**Oryza sativa Os07g0211800 protein (Os07g0211800)**

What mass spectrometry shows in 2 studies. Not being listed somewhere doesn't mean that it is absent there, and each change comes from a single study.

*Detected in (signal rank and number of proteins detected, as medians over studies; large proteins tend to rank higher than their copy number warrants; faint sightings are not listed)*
shoot — no. 2700 of 4300 (1 study)
shoot (Oryza sativa with Rhizoctonia solani) — no. 2700 of 4300 (1 study)
leaf — no. 4200 of 6200 (1 study)